**Xenopus tropicalis myl9 LOC100124811 protein**

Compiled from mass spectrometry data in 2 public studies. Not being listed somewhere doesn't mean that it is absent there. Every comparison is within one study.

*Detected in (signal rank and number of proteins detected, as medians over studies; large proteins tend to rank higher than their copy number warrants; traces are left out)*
- back skin; no. 190 of 2100 (1 study)
- toe tip; no. 750 of 2300 (1 study)
- toe tip with claw; no. 1000 of 2100 (1 study)

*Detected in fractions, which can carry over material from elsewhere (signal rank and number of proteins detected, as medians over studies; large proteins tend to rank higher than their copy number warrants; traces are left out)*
- skin, stratum corneum; no. 340 of 1200 (1 study)

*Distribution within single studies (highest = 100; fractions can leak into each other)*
- back skin 100, toe tip 13, toe tip with claw 7

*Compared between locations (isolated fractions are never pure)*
- clawless outer toe tips vs back skin — Xenopus tropicalis — 7.5-fold lower (n=3)
- clawed inner toe tips vs back skin — Xenopus tropicalis — 12-fold lower (n=3)